Title: Proteins in abundant-protein-depleted human blood plasma processed immediately after collection (1 to 287 of 861)

Blood from human donors was processed into plasma straight after collection. The fourteen most abundant plasma proteins were removed by immunodepletion, and the rest were digested and measured by data-independent acquisition mass spectrometry. These immediately processed samples are the reference for a study of delayed blood handling.

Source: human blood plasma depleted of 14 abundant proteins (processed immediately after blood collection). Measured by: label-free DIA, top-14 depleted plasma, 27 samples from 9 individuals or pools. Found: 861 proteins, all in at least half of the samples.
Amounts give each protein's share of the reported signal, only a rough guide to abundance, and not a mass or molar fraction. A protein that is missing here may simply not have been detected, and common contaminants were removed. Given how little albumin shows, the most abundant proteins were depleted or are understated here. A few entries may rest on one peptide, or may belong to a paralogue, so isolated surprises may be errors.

symbol	accession	name	amount (ppm)	found_in
SERPINA3	P01011	Alpha-1-antichymotrypsin	24000	27/27
HPX	P02790	Hemopexin	24000	27/27
APOA1	P02647	Apolipoprotein A-I	23000	27/27
C3	P01024	Complement C3	23000	27/27
A1BG	P04217	Alpha-1B-glycoprotein	23000	27/27
APOH	P02749	Beta-2-glycoprotein 1	19000	27/27
GC	P02774	Vitamin D-binding protein	19000	27/27
SERPINC1	P01008	Antithrombin-III	18000	27/27
KNG1	P01042	Kininogen-1	17000	27/27
CP	P00450	Ceruloplasmin	17000	27/27
C4BPA	P04003	C4b-binding protein alpha chain	17000	27/27
AHSG	P02765	Alpha-2-HS-glycoprotein	17000	27/27
C4B	P0C0L5	Complement C4-B	17000	27/27
SERPING1	P05155	Plasma protease C1 inhibitor	17000	27/27
ALB	P02768	Albumin	17000	27/27
AMBP	P02760	Protein AMBP	16000	27/27
ITIH2	P19823	Inter-alpha-trypsin inhibitor heavy chain H2	16000	27/27
CFH	P08603	Complement factor H	16000	27/27
HRG	P04196	Histidine-rich glycoprotein	15000	27/27
CFB	P00751	Complement factor B	15000	27/27
VTN	P04004	Vitronectin	14000	27/27
APOA4	P06727	Apolipoprotein A-IV	14000	27/27
APOA2	P02652	Apolipoprotein A-II	13000	27/27
APOB	P04114	Apolipoprotein B-100	13000	27/27
ITIH4	Q14624	Inter-alpha-trypsin inhibitor heavy chain H4	12000	27/27
F2	P00734	Prothrombin	12000	27/27
FN1	P02751	Fibronectin	12000	27/27
RBP4	P02753	Retinol-binding protein 4	11000	27/27
APOC3	P02656	Apolipoprotein C-III	11000	27/27
ITIH1	P19827	Inter-alpha-trypsin inhibitor heavy chain H1	11000	27/27
PLG	P00747	Plasminogen	10000	27/27
APOC2	P02655	Apolipoprotein C-II	10000	27/27
APOC1	P02654	Apolipoprotein C-I	10000	27/27
C1QC	P02747	Complement C1q subcomponent subunit C	9700	27/27
APOE	P02649	Apolipoprotein E	9500	27/27
C9	P02748	Complement component C9	9000	27/27
C1QB	P02746	Complement C1q subcomponent subunit B	9000	27/27
CLU	P10909	Clusterin	8900	27/27
AZGP1	P25311	Zinc-alpha-2-glycoprotein	8800	27/27
LRG1	P02750	Leucine-rich alpha-2-glycoprotein	8200	27/27
SAA4	P35542	Serum amyloid A-4 protein	7900	27/27
C4A	P0C0L4	Complement C4-A	7600	27/27
IGHG2	P01859	Immunoglobulin heavy constant gamma 2	7200	27/27
SERPIND1	P05546	Heparin cofactor 2	7100	27/27
GSN	P06396	Gelsolin	7000	27/27
SERPINA1	P01009	Alpha-1-antitrypsin	6900	27/27
AFM	P43652	Afamin	6800	27/27
PLGLB1	Q02325	Plasminogen-like protein B	6600	27/27
APOD	P05090	Apolipoprotein D	5700	27/27
PROS1	P07225	Vitamin K-dependent protein S	5400	27/27
C1S	P09871	Complement C1s subcomponent	5100	27/27
P0DOX7	P0DOX7	Immunoglobulin kappa light chain	5000	27/27
PGLYRP2	Q96PD5	N-acetylmuramoyl-L-alanine amidase	5000	27/27
KIF20B	Q96Q89	Kinesin-like protein KIF20B	4800	27/27
C5	P01031	Complement C5	4700	27/27
AGT	P01019	Angiotensinogen	4600	27/27
C4BPB	P20851	C4b-binding protein beta chain	4600	27/27
KLKB1	P03952	Plasma kallikrein	4600	27/27
HP	P00738	Haptoglobin	4500	27/27
LUM	P51884	Lumican	4500	27/27
CFI	P05156	Complement factor I	4500	27/27
IGHG1	P01857	Immunoglobulin heavy constant gamma 1	4300	27/27
SPTB	P11277	Spectrin beta chain, erythrocytic	4300	27/27
SERPINF2	P08697	Alpha-2-antiplasmin	4300	27/27
SERPINF1	P36955	Pigment epithelium-derived factor	3900	27/27
C1QA	P02745	Complement C1q subcomponent subunit A	3900	27/27
C8A	P07357	Complement component C8 alpha chain	3900	27/27
F12	P00748	Coagulation factor XII	3800	27/27
CFHR5	Q9BXR6	Complement factor H-related protein 5	3800	27/27
POLA1	P09884	DNA polymerase alpha catalytic subunit	3700	27/27
TTR	P02766	Transthyretin	3700	27/27
C6	P13671	Complement component C6	3600	27/27
HBB	P68871	Hemoglobin subunit beta	3600	27/27
APOM	O95445	Apolipoprotein M	3600	27/27
SERPINA4	P29622	Kallistatin	3500	27/27
SERPINA6	P08185	Corticosteroid-binding globulin	3300	27/27
P0DOX5	P0DOX5	Immunoglobulin gamma-1 heavy chain	3200	27/27
HBA1	P69905	Hemoglobin subunit alpha	3000	27/27
CFHR2	P36980	Complement factor H-related protein 2	3000	27/27
IGLC2	P0DOY2	Immunoglobulin lambda constant 2	3000	27/27
C8G	P07360	Complement component C8 gamma chain	3000	27/27
C1R	P00736	Complement C1r subcomponent	3000	27/27
IGHA2	P01877	Immunoglobulin heavy constant alpha 2	2800	27/27
FGA	P02671	Fibrinogen alpha chain	2800	27/27
C7	P10643	Complement component C7	2700	27/27
C2	P06681	Complement C2	2600	27/27
PON1	P27169	Serum paraoxonase/arylesterase 1	2600	27/27
HPR	P00739	Haptoglobin-related protein	2500	27/27
A2M	P01023	Alpha-2-macroglobulin	2500	27/27
KDM5D	Q9BY66	Lysine-specific demethylase 5D	2400	27/27
C8B	P07358	Complement component C8 beta chain	2300	27/27
CFHR1	Q03591	Complement factor H-related protein 1	2200	27/27
F13B	P05160	Coagulation factor XIII B chain	2200	27/27
TF	P02787	Serotransferrin	2200	27/27
FGB	P02675	Fibrinogen beta chain	2200	27/27
IGHA1	P01876	Immunoglobulin heavy constant alpha 1	2100	27/27
ATRN	O75882	Attractin	2100	27/27
CLEC3B	P05452	Tetranectin	2100	27/27
ORM2	P19652	Alpha-1-acid glycoprotein 2	2100	27/27
ITIH3	Q06033	Inter-alpha-trypsin inhibitor heavy chain H3	2000	27/27
FBLN1	P23142	Fibulin-1	2000	27/27
CPN2	P22792	Carboxypeptidase N subunit 2	2000	27/27
P0DOX2	P0DOX2	Immunoglobulin alpha-2 heavy chain	1900	27/27
SELENOP	P49908	Selenoprotein P	1800	27/27
F10	P00742	Coagulation factor X	1800	27/27
CFP	P27918	Properdin	1700	27/27
FGG	P02679	Fibrinogen gamma chain	1700	27/27
CA1	P00915	Carbonic anhydrase 1	1700	27/27
HABP2	Q14520	Factor VII-activating protease	1700	27/27
FCN3	O75636	Ficolin-3	1700	27/27
IGKC	P01834	Immunoglobulin kappa constant	1600	27/27
GPX3	P22352	Glutathione peroxidase 3	1500	27/27
SERPINA7	P05543	Thyroxine-binding globulin	1500	27/27
CPB2	Q96IY4	Carboxypeptidase B2	1500	27/27
ECM1	Q16610	Extracellular matrix protein 1	1500	27/27
PKD1L1	Q8TDX9	Polycystin-1-like protein 1	1500	27/27
SAA1	P0DJI8	Serum amyloid A-1 protein	1500	27/27
DNHD1	Q96M86	Dynein heavy chain domain-containing protein 1	1400	27/27
IGHG4	P01861	Immunoglobulin heavy constant gamma 4	1300	27/27
CASP8AP2	Q9UKL3	CASP8-associated protein 2	1300	27/27
FETUB	Q9UGM5	Fetuin-B	1300	27/27
LPA	P08519	Apolipoprotein(a)	1200	27/27
IGFALS	P35858	Insulin-like growth factor-binding protein complex acid labile subunit	1200	27/27
DOCK10	Q96BY6	Dedicator of cytokinesis protein 10	1200	27/27
CPN1	P15169	Carboxypeptidase N catalytic chain	1200	27/27
LYZ	P61626	Lysozyme C	1100	27/27
C1RL	Q9NZP8	Complement C1r subcomponent-like protein	1100	27/27
MASP1	P48740	Mannan-binding lectin serine protease 1	1100	27/27
F13A1	P00488	Coagulation factor XIII A chain	1100	27/27
P0DOX6	P0DOX6	Immunoglobulin mu heavy chain	1100	27/27
CST3	P01034	Cystatin-C	1000	27/27
VWF	P04275	von Willebrand factor	1000	27/27
CFHR4	Q92496	Complement factor H-related protein 4	990	27/27
IGHG3	P01860	Immunoglobulin heavy constant gamma 3	940	27/27
ORM1	P02763	Alpha-1-acid glycoprotein 1	920	27/27
B2M	P61769	Beta-2-microglobulin	920	27/27
PTPN14	Q15678	Tyrosine-protein phosphatase non-receptor type 14	880	27/27
CRP	P02741	C-reactive protein	850	27/27
BTD	P43251	Biotinidase	810	27/27
CFD	P00746	Complement factor D	810	27/27
APOC4	P55056	Apolipoprotein C-IV	790	27/27
PZP	P20742	Pregnancy zone protein	790	24/27
HAUS1	Q96CS2	HAUS augmin-like complex subunit 1	770	27/27
FGF22	Q9HCT0	Fibroblast growth factor 22	760	27/27
IGLC3	P0DOY3	Immunoglobulin lambda constant 3	760	27/27
CD5L	O43866	CD5 antigen-like	750	27/27
BCHE	P06276	Cholinesterase	750	27/27
MST1	P26927	Hepatocyte growth factor-like protein	740	27/27
PLGLA	Q15195	Plasminogen-like protein A	720	27/27
F9	P00740	Coagulation factor IX	710	27/27
IGKV3-15	P01624	Immunoglobulin kappa variable 3-15	700	27/27
C12orf56	Q8IXR9	Uncharacterized protein C12orf56	700	27/27
MBL2	P11226	Mannose-binding protein C	700	27/27
GPLD1	P80108	Phosphatidylinositol-glycan-specific phospholipase D	700	27/27
IGF2	P01344	Insulin-like growth factor 2	690	27/27
HBZ	P02008	Hemoglobin subunit zeta	690	27/27
LGALS3BP	Q08380	Galectin-3-binding protein	690	27/27
F11	P03951	Coagulation factor XI	670	27/27
APOF	Q13790	Apolipoprotein F	670	27/27
SHBG	P04278	Sex hormone-binding globulin	640	27/27
IGKV3D-11	A0A0A0MRZ8	Immunoglobulin kappa variable 3D-11	640	27/27
CD14	P08571	Monocyte differentiation antigen CD14	630	27/27
HGFAC	Q04756	Hepatocyte growth factor activator serine protease	630	27/27
C9orf50	Q5SZB4	Uncharacterized protein C9orf50	630	26/27
CNDP1	Q96KN2	Beta-Ala-His dipeptidase	630	27/27
ITPRID2	P28290	Protein ITPRID2	630	26/27
SELL	P14151	L-selectin	620	27/27
PRG4	Q92954	Proteoglycan 4	600	27/27
APOL1	O14791	Apolipoprotein L1	590	27/27
ACTG2	P63267	Actin, gamma-enteric smooth muscle	560	27/27
LCAT	P04180	Phosphatidylcholine-sterol acyltransferase	560	27/27
PI16	Q6UXB8	Peptidase inhibitor 16	550	27/27
SFSWAP	Q12872	Splicing factor, suppressor of white-apricot homolog	550	27/27
SERPINA10	Q9UK55	Protein Z-dependent protease inhibitor	550	27/27
CD44	P16070	CD44 antigen	550	27/27
IGLC6	P0CF74	Immunoglobulin lambda constant 6	530	27/27
IGKV3-20	P01619	Immunoglobulin kappa variable 3-20	530	27/27
PRDX2	P32119	Peroxiredoxin-2	530	27/27
IGHM	P01871	Immunoglobulin heavy constant mu	520	27/27
IGFBP3	P17936	Insulin-like growth factor-binding protein 3	490	27/27
APCS	P02743	Serum amyloid P-component	480	27/27
IGKV4-1	P06312	Immunoglobulin kappa variable 4-1	480	27/27
CRISP3	P54108	Cysteine-rich secretory protein 3	480	27/27
LYVE1	Q9Y5Y7	Lymphatic vessel endothelial hyaluronic acid receptor 1	450	27/27
PROC	P04070	Vitamin K-dependent protein C	450	27/27
ROR1	Q01973	Inactive tyrosine-protein kinase transmembrane receptor ROR1	440	18/27
SERPINA5	P05154	Plasma serine protease inhibitor	430	27/27
CENPE	Q02224	Centromere-associated protein E	430	24/27
MASP2	O00187	Mannan-binding lectin serine protease 2	420	27/27
DEFA3	P59666	Neutrophil defensin 3	410	27/27
IGKV2-28	A0A075B6P5	Immunoglobulin kappa variable 2-28	400	27/27
FCGR3A	P08637	Low affinity immunoglobulin gamma Fc region receptor III-A	400	27/27
CDH5	P33151	Cadherin-5	400	27/27
GP1BA	P07359	Platelet glycoprotein Ib alpha chain	400	27/27
HBD	P02042	Hemoglobin subunit delta	400	27/27
EFEMP1	Q12805	EGF-containing fibulin-like extracellular matrix protein 1	380	27/27
PWWP4	A0A494C071	Putative PWWP domain-containing DNA repair factor 4	370	27/27
ANXA2	P07355	Annexin A2	370	27/27
IGLC1	P0CG04	Immunoglobulin lambda constant 1	370	27/27
GSTT1	P30711	Glutathione S-transferase theta-1	370	27/27
S100A9	P06702	Protein S100-A9	360	27/27
PROZ	P22891	Vitamin K-dependent protein Z	360	27/27
IGHV3-9	P01782	Immunoglobulin heavy variable 3-9	360	27/27
ACTB	P60709	Actin, cytoplasmic 1	350	27/27
S100A8	P05109	Protein S100-A8	350	27/27
LBP	P18428	Lipopolysaccharide-binding protein	340	27/27
TNXB	P22105	Tenascin-X	330	27/27
PRDX1	Q06830	Peroxiredoxin-1	330	27/27
CFAP53	Q96M91	Cilia- and flagella-associated protein 53	320	21/27
FCGBP	Q9Y6R7	IgGFc-binding protein	320	27/27
QSOX1	O00391	Sulfhydryl oxidase 1	320	27/27
VASN	Q6EMK4	Vasorin	320	27/27
PTGDS	P41222	Prostaglandin-H2 D-isomerase	320	27/27
PPBP	P02775	Platelet basic protein	270	27/27
TFRC	P02786	Transferrin receptor protein 1	270	27/27
IGHV3-15	A0A0B4J1V0	Immunoglobulin heavy variable 3-15	270	27/27
TLN2	Q9Y4G6	Talin-2	260	27/27
PCOLCE	Q15113	Procollagen C-endopeptidase enhancer 1	260	27/27
NDST3	O95803	Bifunctional heparan sulfate N-deacetylase/N-sulfotransferase 3	250	26/27
F5	P12259	Coagulation factor V	240	27/27
ANXA2P2	A6NMY6	Putative annexin A2-like protein	240	25/27
MRC1	P22897	Macrophage mannose receptor 1	240	27/27
DBH	P09172	Dopamine beta-hydroxylase	230	27/27
PLTP	P55058	Phospholipid transfer protein	230	27/27
THBS4	P35443	Thrombospondin-4	230	27/27
CYB5R3	P00387	NADH-cytochrome b5 reductase 3	220	22/27
TRIP13	Q15645	Pachytene checkpoint protein 2 homolog	220	27/27
CFHR3	Q02985	Complement factor H-related protein 3	210	27/27
JCHAIN	P01591	Immunoglobulin J chain	210	27/27
GSS	P48637	Glutathione synthetase	210	27/27
ST13	P50502	Hsc70-interacting protein	210	26/27
PVR	P15151	Poliovirus receptor	210	27/27
ILF3	Q12906	Interleukin enhancer-binding factor 3	210	27/27
ANXA1	P04083	Annexin A1	200	25/27
LAMP2	P13473	Lysosome-associated membrane glycoprotein 2	200	27/27
IGHV3-30-5	P0DP03	Immunoglobulin heavy variable 3-30-5	200	27/27
MINPP1	Q9UNW1	Multiple inositol polyphosphate phosphatase 1	200	27/27
YTHDF2	Q9Y5A9	YTH domain-containing family protein 2	200	26/27
GGH	Q92820	Gamma-glutamyl hydrolase	200	27/27
IGHV3-66	A0A0C4DH42	Immunoglobulin heavy variable 3-66	190	27/27
ANG	P03950	Angiogenin	190	27/27
CA2	P00918	Carbonic anhydrase 2	180	27/27
GAPDH	P04406	Glyceraldehyde-3-phosphate dehydrogenase	180	27/27
ADIPOQ	Q15848	Adiponectin	180	27/27
BLVRB	P30043	Flavin reductase (NADPH)	180	27/27
CAT	P04040	Catalase	170	27/27
LCP1	P13796	Plastin-2	170	27/27
TGFBI	Q15582	Transforming growth factor-beta-induced protein ig-h3	170	27/27
LDHAL6A	Q6ZMR3	L-lactate dehydrogenase A-like 6A	170	27/27
COMP	P49747	Cartilage oligomeric matrix protein	170	27/27
CTBS	Q01459	Di-N-acetylchitobiase	170	27/27
PROCR	Q9UNN8	Endothelial protein C receptor	170	27/27
COQ8B	Q96D53	Atypical kinase COQ8B, mitochondrial	170	27/27
ICAM2	P13598	Intercellular adhesion molecule 2	160	27/27
HYDIN	Q4G0P3	Hydrocephalus-inducing protein homolog	160	27/27
FRMPD1	Q5SYB0	FERM and PDZ domain-containing protein 1	160	27/27
IGLV1-47	P01700	Immunoglobulin lambda variable 1-47	160	27/27
PLXDC2	Q6UX71	Plexin domain-containing protein 2	160	27/27
IGF1	P05019	Insulin-like growth factor 1	150	27/27
MMRN1	Q13201	Multimerin-1	150	27/27
PCYOX1	Q9UHG3	Prenylcysteine oxidase 1	150	27/27
CHL1	O00533	Neural cell adhesion molecule L1-like protein	150	27/27
CRTAC1	Q9NQ79	Cartilage acidic protein 1	150	27/27
P0DOX8	P0DOX8	Immunoglobulin lambda-1 light chain	150	27/27
CD163	Q86VB7	Scavenger receptor cysteine-rich type 1 protein M130	140	27/27
IGFBP4	P22692	Insulin-like growth factor-binding protein 4	140	27/27
FCGR3B	O75015	Low affinity immunoglobulin gamma Fc region receptor III-B	140	26/27
VNN1	O95497	Pantetheinase	140	27/27
RNASE4	P34096	Ribonuclease 4	140	27/27
SPP2	Q13103	Secreted phosphoprotein 24	140	27/27
HSPA5	P11021	Endoplasmic reticulum chaperone BiP	140	27/27
MCAM	P43121	Cell surface glycoprotein MUC18	140	27/27
VCL	P18206	Vinculin	140	27/27
TNRC18	O15417	Trinucleotide repeat-containing gene 18 protein	140	18/27
IL1RAP	Q9NPH3	Interleukin-1 receptor accessory protein	140	27/27
OLFM1	Q99784	Noelin	140	27/27
VIM	P08670	Vimentin	130	27/27
PEPD	P12955	Xaa-Pro dipeptidase	130	27/27
CROCC	Q5TZA2	Rootletin	130	27/27
MATK	P42679	Megakaryocyte-associated tyrosine-protein kinase	130	27/27
COL14A1	Q05707	Collagen alpha-1(XIV) chain	120	19/27
THBS1	P07996	Thrombospondin-1	120	27/27
SH2D4A	Q9H788	SH2 domain-containing protein 4A	120	19/27
PTPRJ	Q12913	Receptor-type tyrosine-protein phosphatase eta	120	27/27
HEG1	Q9ULI3	Protein HEG homolog 1	120	27/27
CSF1R	P07333	Macrophage colony-stimulating factor 1 receptor	120	27/27
SLC4A1	P02730	Band 3 anion transport protein	120	27/27

The top of the list is made up of liver-derived secreted proteins: protease inhibitors such as alpha-1-antichymotrypsin and antithrombin, apolipoproteins, complement factors, hemopexin and kininogen. Albumin and alpha-1-antitrypsin still rank fairly high even though they are depletion targets, which shows that depletion is incomplete. Because the fourteen most abundant proteins were removed, the ranking favours proteins that escape or sit just below the depleted set. Values are each protein's share of the total signal, not absolute amounts, and the 27 columns are three technical repeats from each of nine individuals.